Title: DERA, Deoxyribose-phosphate aldolase, Homo sapiens [Q9Y315] (entries 1 to 256 of 768)

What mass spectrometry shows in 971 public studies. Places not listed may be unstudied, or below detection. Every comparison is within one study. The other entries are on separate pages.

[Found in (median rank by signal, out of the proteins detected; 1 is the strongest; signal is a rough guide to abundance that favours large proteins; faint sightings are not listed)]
• blood  rank 250 of 2100 (2 studies, 160 to 350)
• EGI-1 cells  rank 600 of 5800 (1 study)
• LGG275 astrocytoma cells  rank 640 of 5300 (1 study)
• low-grade serous ovarian cancer cells  rank 650 of 3400 (1 study)
• COR-L24 cells  rank 1100 of 8500 (1 study)
• intervertebral disc  rank 460 of 1400 (1 study)
• oral squamous cell carcinoma  rank 840 of 4600 (1 study)
• microglia  rank 1100 of 7200 (1 study)
• tear fluid  rank 720 of 3100 (4 studies, 660 to 1200)
• red blood cells  rank 380 of 800 (4 studies, 190 to 430)
• prostate tumor orthograft (Homo sapiens with Mus musculus)  rank 730 of 3000 (1 study)
• 2-cell embryo  rank 1100 of 6100 (1 study)
• skin tumor  rank 1100 of 6500 (1 study)
• choroid plexus organoids  rank 1100 of 6300 (1 study)
• HFFF2 cells  rank 1200 of 6700 (1 study)
• germinal vesicle oocytes  rank 1100 of 6000 (1 study)
• HFFF-TERT fibroblasts (Homo sapiens with Human betaherpesvirus 5)  rank 1200 of 7000 (2 studies, 1200 to 1300)
• macrophages  rank 890 of 3600 (2 studies, 750 to 1000)
• teratoma  rank 860 of 3400 (1 study)
• A549 cells (Homo sapiens with Simian adenovirus Y25 with Severe acute respiratory syndrome coronavirus 2)  rank 1200 of 6400 (1 study)
• patient-derived tumoroids  rank 1200 of 6600 (1 study)
• cultured breast cell line  rank 1200 of 6900 (1 study)
• jejunal mucosa  rank 1200 of 6400 (1 study)
• intestine  rank 790 of 2600 (1 study)
• Panc 10.05 cells  rank 1200 of 5500 (1 study)
• mobilized peripheral blood CD34+ cells  rank 1400 of 8300 (1 study)
• jejunal enterocytes  rank 1200 of 6200 (1 study)
• HFFF2 cells (Homo sapiens with Human betaherpesvirus 5)  rank 1300 of 6800 (1 study)
• adrenal gland  rank 1300 of 6300 (3 studies, 880 to 1900)
• intervertebral disc (Homo sapiens with Mycobacterium tuberculosis)  rank 590 of 1400 (1 study)
• synovial membrane  rank 1400 of 7000 (1 study)
• LS180 cells  rank 1700 of 11000 (1 study)
• peripheral blood mononuclear cells  rank 1300 of 6100 (4 studies, 1000 to 1800)
• HFFF-TERT fibroblasts  rank 1400 of 6900 (2 studies, 1300 to 1500)
• MDA-MB-231-LM2 cells  rank 1300 of 5600 (1 study)
• leukemic stem/progenitor cells  rank 1500 of 7800 (1 study)
• mature monocyte-derived dendritic cells  rank 1100 of 3800 (1 study)
• HFFF-TERT fibroblasts (Homo sapiens with Vaccinia virus)  rank 1400 of 6900 (2 studies, 1300 to 1500)
• renal proximal tubular epithelial cells  rank 1500 of 7500 (1 study)
• renal proximal tubular epithelial cells (Homo sapiens with BK polyomavirus)  rank 1500 of 7500 (1 study)
• organotypic epidermis  rank 1400 of 6700 (1 study)
• MOLM-13 cells  rank 1300 of 5800 (3 studies, 1200 to 2000)
• skeletal muscle myotubes  rank 1000 of 3400 (2 studies, 840 to 1200)
• stem cell-derived cerebral organoids  rank 1300 of 5600 (1 study)
• BT-20 cells  rank 1400 of 6000 (2 studies, 1200 to 1500)
• HFFF-TERT fibroblasts (Homo sapiens with human cytomegalovirus)  rank 1400 of 5800 (1 study)
• mural thrombus  rank 750 of 1700 (1 study)
• AsPC-1 cells  rank 1300 of 5300 (2 studies, 1100 to 1500)
• iPSC-derived macrophages  rank 1200 of 4500 (4 studies, 860 to 2600)
• RCC4 cells  rank 1400 of 6300 (1 study)
• monocyte-derived mature dendritic cells (Homo sapiens with Human alphaherpesvirus 1)  rank 1100 of 3900 (1 study)
• U1 cells (Homo sapiens with Human immunodeficiency virus 1)  rank 1500 of 6400 (1 study)
• SW1990 cells  rank 1500 of 7000 (1 study)
• 1321N1 cells  rank 1900 of 11000 (1 study)
• cervical squamous cell carcinoma cells  rank 1500 of 6300 (1 study)
• A549 cells (Homo sapiens with Influenza B virus)  rank 1400 of 5300 (1 study)
• monocyte-derived mature dendritic cells  rank 1200 of 3900 (1 study)
• iPSC-derived neuronal cells  rank 1600 of 7600 (1 study)
• 1BR3-hTERT cells  rank 1600 of 7400 (1 study)
• stratum corneum  rank 1100 of 3500 (1 study)
• skull  rank 1200 of 4200 (2 studies, 950 to 1500)
• HCCLM3 cells  rank 1500 of 5800 (1 study)
• Calu-3 cells (Homo sapiens with Severe acute respiratory syndrome coronavirus 2)  rank 1600 of 7400 (4 studies, 880 to 2900)
• LM2 cells  rank 1700 of 7400 (1 study)
• platelets  rank 1200 of 3500 (5 studies, 460 to 1500)
• blood neutrophils  rank 1200 of 4000 (7 studies, 800 to 1900)
• TEX cells  rank 1600 of 6800 (1 study)
• reticulocytes  rank 680 of 1200 (1 study)
• MDA-MB-468 cells  rank 1600 of 6200 (4 studies, 990 to 2300)
• OECM-1 cells  rank 1600 of 6700 (1 study)
• nasal epithelium ALI culture (Homo sapiens with Severe acute respiratory syndrome coronavirus 2)  rank 1300 of 4300 (1 study)
• skin organoid epidermis  rank 1700 of 7100 (1 study)
• exocrine pancreas  rank 1500 of 5800 (2 studies, 1100 to 2000)
• colorectal cancer organoids  rank 1600 of 6300 (2 studies, 1200 to 2000)
• monocyte-derived mature dendritic cells (Homo sapiens with Human alphaherpesvirus 2)  rank 1300 of 3900 (1 study)
• retinal pigment epithelium  rank 1700 of 7100 (1 study)
• white matter  rank 1500 of 5200 (2 studies, 850 to 2100)
• articular chondrocytes  rank 1700 of 7200 (1 study)
• placenta barrier model  rank 1700 of 7000 (1 study)
• dermal fibroblasts  rank 1500 of 5700 (9 studies, middle half 1200 to 2300)
• nasal epithelium ALI culture  rank 1300 of 4300 (1 study)
• breast tumor  rank 1400 of 4400 (6 studies, 1100 to 2400)
• hTERT RPE-1 cells  rank 1700 of 7100 (3 studies, 1500 to 1900)
• primary hepatocytes  rank 1500 of 5400 (2 studies)
• cardiac organoids  rank 1500 of 5200 (2 studies, 440 to 2600)
• SK-BR-3 cells  rank 1600 of 5600 (1 study)
• pancreas  rank 1400 of 4500 (5 studies, 1300 to 2300)
• AML blasts  rank 1600 of 5800 (2 studies, 970 to 2200)
• HPAC cells  rank 1600 of 6100 (1 study)
• melanoma  rank 1800 of 7300 (3 studies, 1400 to 2500)
• WM239A cells  rank 1800 of 7200 (1 study)
• mature monocyte-derived dendritic cells (Homo sapiens with human herpesvirus 2)  rank 1300 of 3800 (1 study)
• monocytes (Homo sapiens with Zika virus)  rank 1100 of 2800 (1 study)
• bone marrow reticulocytes  rank 880 of 1700 (1 study)
• TIG-3 cells  rank 1700 of 6700 (1 study)
• fibroblasts (Homo sapiens with Murine respirovirus)  rank 1800 of 7300 (1 study)
• rectal cancer  rank 1300 of 4000 (1 study)
• T47D cells  rank 1500 of 4800 (7 studies, 860 to 1900)
• iPSC-derived astrocytes (Homo sapiens with JC polyomavirus)  rank 1800 of 7600 (1 study)
• A549-hACE2 cells (Homo sapiens with Severe acute respiratory syndrome coronavirus 2)  rank 1700 of 6700 (1 study)
• blastocyst  rank 1600 of 5800 (1 study)
• A549-hACE2 cells  rank 1700 of 6700 (1 study)
• dermal lymphatic endothelial cells  rank 1500 of 4600 (1 study)
• lung adenocarcinoma cells  rank 1800 of 7100 (2 studies, 1000 to 2600)
• Hep3B2.1-7 cells  rank 1700 of 6600 (1 study)
• epidermis of skin equivalent  rank 1300 of 3700 (1 study)
• pancreatic tumor  rank 2000 of 8200 (2 studies, 1900 to 2000)
• CD34+ hematopoietic stem/progenitor cells  rank 1800 of 7000 (1 study)
• iPSC-derived midbrain progenitor cells  rank 1800 of 6700 (1 study)
• Ishikawa cells  rank 1600 of 5400 (2 studies, 1500 to 1700)
• SW1710 cells  rank 1100 of 2500 (1 study)
• HaCaT cells  rank 1700 of 5800 (5 studies, 1300 to 2900)
• SCC61 cells  rank 1300 of 3300 (1 study)
• H1792 cells  rank 1200 of 2900 (1 study)
• iPSC-derived microglia  rank 1800 of 6500 (3 studies, 1200 to 2200)
• monocyte-derived macrophages  rank 1400 of 4300 (7 studies, 520 to 1800)
• lymphoma cell lines  rank 2100 of 9100 (1 study)
• pancreatic duct-like organoids  rank 1600 of 5200 (2 studies, 1300 to 1900)
• esophageal epithelium  rank 1100 of 2500 (1 study)
• A431 cells  rank 1700 of 6200 (2 studies, 1500 to 2000)
• pelvis  rank 1600 of 5400 (1 study)
• chronic lymphocytic leukemia cells  rank 1400 of 3800 (3 studies, 790 to 1700)
• RS4;11 cells  rank 1700 of 5800 (1 study)
• triple-negative breast cancer cells  rank 1100 of 2300 (1 study)
• fibroblasts (Homo sapiens with human cytomegalovirus)  rank 1800 of 6600 (1 study)
• lentoid bodies  rank 2100 of 8700 (1 study)
• B cells  rank 1600 of 4900 (2 studies, 550 to 2600)
• kidney tubular epithelial cells  rank 2200 of 9200 (1 study)
• kidney  rank 1400 of 3900 (5 studies, 930 to 3400)
• mature monocyte-derived dendritic cells (Homo sapiens with human herpesvirus 1)  rank 1400 of 3800 (1 study)
• blood platelets  rank 1200 of 2600 (4 studies, 1000 to 1400)
• ovarian clear cell carcinoma cells  rank 1800 of 6100 (1 study)
• SW1463 cells  rank 2100 of 8600 (1 study)
• BLM cells  rank 2000 of 7700 (1 study)
• SET-2 cells  rank 1800 of 5900 (1 study)
• pancreatic islets  rank 1600 of 4700 (3 studies, 1200 to 2200)
• MEL202 R625G-DEG cells  rank 2100 of 7900 (1 study)
• SNU-C5 cells (Homo sapiens with Escherichia coli)  rank 2200 of 9100 (1 study)
• glioblastoma cells  rank 1900 of 6800 (4 studies, 970 to 2300)
• breast  rank 1900 of 6600 (2 studies, 1800 to 2000)
• gingival fibroblasts (Homo sapiens with Human alphaherpesvirus 1)  rank 1700 of 5200 (1 study)
• EA.hy926 cells  rank 2100 of 7900 (2 studies, 1900 to 2300)
• jejunal enteroids  rank 1900 of 6700 (1 study)
• epidermis  rank 1200 of 2600 (1 study)
• dental pulp stem cells  rank 1600 of 4400 (1 study)
• high-grade glioma  rank 1600 of 4600 (1 study)
• SK-MEL-147 cells  rank 2100 of 8000 (1 study)
• vertebra  rank 1800 of 5700 (1 study)
• naive T cells  rank 1800 of 5400 (1 study)
• luminal progenitor cells  rank 1800 of 5800 (1 study)
• liver metastasis  rank 2000 of 7000 (1 study)
• kidney tubules  rank 1700 of 5000 (1 study)
• DU145 cells  rank 1900 of 6200 (2 studies, 1800 to 2000)
• Calu-3 cells  rank 2100 of 7400 (2 studies, 870 to 3300)
• Ramos cells  rank 2000 of 6600 (3 studies, 1400 to 2300)
• skin mast cells  rank 1300 of 2900 (1 study)
• OPM-2 cells  rank 2200 of 8100 (1 study)
• kidney cortex  rank 1700 of 4600 (2 studies, 1600 to 1700)
• HL-60 cells  rank 1800 of 5500 (4 studies, 1100 to 3700)
• NCI-H1975 cells  rank 2200 of 7900 (1 study)
• MIA PaCa-2 cells  rank 1900 of 6100 (9 studies, middle half 1700 to 2200)
• endothelial colony forming cells  rank 2200 of 8300 (1 study)
• hESC-derived organoids  rank 2100 of 7200 (1 study)
• HEK293A cells  rank 1600 of 4400 (1 study)
• SQ20B cells  rank 1400 of 3200 (1 study)
• bronchial epithelial cells (Homo sapiens with Severe acute respiratory syndrome-related coronavirus)  rank 1800 of 5400 (1 study)
• bronchial epithelial cells (Homo sapiens with Severe acute respiratory syndrome coronavirus 2)  rank 1800 of 5400 (1 study)
• low-grade serous ovarian carcinoma cell lines  rank 1800 of 5500 (1 study)
• HepAD38 cells  rank 1600 of 4400 (1 study)
• liver  rank 1700 of 4700 (19 studies, middle half 1400 to 2000)
• SK-MEL-28 cells  rank 2600 of 11000 (1 study)
• tonsil  rank 1800 of 5000 (1 study)
• A-498 cells  rank 1800 of 5300 (2 studies, 1700 to 2000)
• substantia nigra  rank 1800 of 5200 (1 study)
• SNU-C5 cells  rank 2300 of 8000 (1 study)
• PL-21 cells  rank 1900 of 5700 (1 study)
• RPE1 cells  rank 1700 of 4600 (3 studies, 1700 to 2300)
• lung  rank 1600 of 4000 (8 studies, middle half 1400 to 1900)
• U937 cells  rank 1900 of 5800 (5 studies, 1400 to 2500)
• Flp-In 293 cells  rank 2200 of 7700 (1 study)
• Huh7 cells  rank 2200 of 7400 (9 studies, middle half 2000 to 2500)
• SCaBER cells  rank 1900 of 5400 (1 study)
• skin  rank 1500 of 3400 (7 studies, 570 to 2700)
• HGEK-16 gingival keratinocytes (Homo sapiens with Aggregatibacter actinomycetemcomitans)  rank 1500 of 3300 (1 study)
• bone marrow  rank 1600 of 3800 (2 studies, 1200 to 1900)
• mature scar  rank 960 of 1400 (1 study)
• CD4+CCR6+ T cells  rank 1800 of 5000 (1 study)
• lung endothelial cells  rank 2400 of 8500 (1 study)
• LS1034 cells  rank 2300 of 7900 (1 study)
• bronchoalveolar lavage fluid  rank 1700 of 4600 (1 study)
• BT-474 cells  rank 2000 of 5800 (4 studies, 1200 to 2500)
• adipose tissue mast cells  rank 1400 of 3000 (1 study)
• cardiac endothelial cells  rank 2400 of 8400 (1 study)
• intestinal epithelial cell monolayers  rank 1900 of 5500 (1 study)
• HCC1937 cells  rank 1700 of 4100 (1 study)
• skin-derived mast cells  rank 1700 of 4100 (1 study)
• kidney tubulointerstitium  rank 2100 of 6800 (1 study)
• AMO-1 cells  rank 1900 of 5300 (1 study)
• liver endothelial cells  rank 2400 of 8400 (1 study)
• embryoid bodies  rank 2200 of 7200 (1 study)
• MM.1S cells  rank 2000 of 5600 (8 studies, middle half 1900 to 2300)
• A549 cells  rank 2100 of 6500 (24 studies, middle half 1700 to 3000)
• NB4 cells  rank 1800 of 4900 (2 studies, 1500 to 2200)
• myospheres  rank 1300 of 2500 (1 study)
• circulating osteoprogenitor cells  rank 1400 of 2900 (1 study)
• pancreatic stellate cells  rank 1700 of 4200 (1 study)
• pancreatic tumor epithelium  rank 1500 of 3200 (1 study)
• blood outgrowth endothelial cells  rank 2400 of 8300 (1 study)
• A549 cells (Homo sapiens with Influenza A virus)  rank 2200 of 7100 (4 studies, 1200 to 3500)
• neural stem cells  rank 2400 of 8400 (2 studies)
• NB1 cells  rank 2400 of 8300 (2 studies, 2100 to 2700)
• AC16 cells  rank 2100 of 6500 (2 studies, 1800 to 2400)
• pancreatic cancer cells  rank 2200 of 7000 (2 studies, 1400 to 3100)
• aortic valve  rank 1700 of 3800 (1 study)
• thyroid gland  rank 1700 of 4100 (2 studies, 1400 to 2000)
• MV4-11 cells  rank 2100 of 6300 (6 studies, 1300 to 2300)
• bone marrow mesenchymal stromal cells  rank 2100 of 5800 (1 study)
• lung alveoli  rank 1100 of 1700 (1 study)
• LOUCY cells  rank 1600 of 3600 (1 study)
• pericytes  rank 2200 of 6500 (1 study)
• JSQ-3 cells  rank 1500 of 3300 (1 study)
• intestinal organoid monolayers (Homo sapiens with microbial community)  rank 2200 of 6300 (1 study)
• bronchial epithelial cells  rank 1800 of 4600 (2 studies, 1700 to 2000)
• A375R cells  rank 2100 of 5600 (1 study)
• 92-1 cells  rank 1500 of 2900 (1 study)
• enteroids  rank 2200 of 6300 (1 study)
• SaOS-2 cells  rank 2300 of 7000 (1 study)
• hepatocytes  rank 1600 of 3500 (7 studies, 1500 to 2200)
• HUVEC  rank 2200 of 6500 (5 studies, 1700 to 2900)
• A375 cells  rank 2100 of 6000 (13 studies, middle half 2100 to 2500)
• colorectal adenoma  rank 2000 of 5200 (2 studies, 1900 to 2000)
• ocular surface  rank 1100 of 1600 (1 study)
• Huh7 cells (Homo sapiens with Severe acute respiratory syndrome coronavirus 2)  rank 2400 of 7600 (1 study)
• aortic endothelial cells  rank 2200 of 6100 (2 studies, 1900 to 2400)
• MAST109 cells  rank 2600 of 8700 (1 study)
• surgical drain fluid  rank 1100 of 1700 (1 study)
• gingival crevicular fluid (Homo sapiens with microbial community)  rank 1400 of 2500 (1 study)
• SH-SY5Y cells  rank 2400 of 7500 (12 studies, middle half 2300 to 2600)
• retina  rank 1800 of 4100 (2 studies, 1400 to 2200)
• dermal microvascular endothelial cells  rank 2300 of 6700 (2 studies, 1300 to 3200)
• memory T cells  rank 2100 of 5500 (1 study)
• lung microvascular endothelial cells  rank 1900 of 4600 (1 study)
• A549-ACE2 cells (Homo sapiens with Severe acute respiratory syndrome-related coronavirus)  rank 2100 of 5700 (1 study)
• cholangiocytes  rank 2400 of 7500 (1 study)
• SW620 cells  rank 2300 of 6700 (4 studies, 1600 to 4300)
• HT-29 cells  rank 2500 of 8300 (4 studies, 1900 to 5000)
• T-REx-293 cells  rank 2400 of 7100 (2 studies, 2200 to 2500)
• mitral valve  rank 1500 of 3000 (1 study)
• HGEK-16 gingival keratinocytes (Homo sapiens with Aggregatibacter aphrophilus)  rank 1600 of 3300 (1 study)
• lung tumor  rank 1900 of 4700 (5 studies, 1700 to 2200)
• craniopharyngioma  rank 1700 of 3600 (1 study)
• UT-7 cells  rank 2200 of 5900 (1 study)
• neutrophils  rank 1500 of 2900 (5 studies, 920 to 1900)
• Huh7 cells (Homo sapiens with SARS coronavirus)  rank 2300 of 6500 (1 study)
• Huh7 cells (Homo sapiens with MERS coronavirus)  rank 2300 of 6900 (1 study)
• A549 cells (Homo sapiens with Severe acute respiratory syndrome coronavirus 2)  rank 1800 of 4100 (4 studies, 1600 to 2000)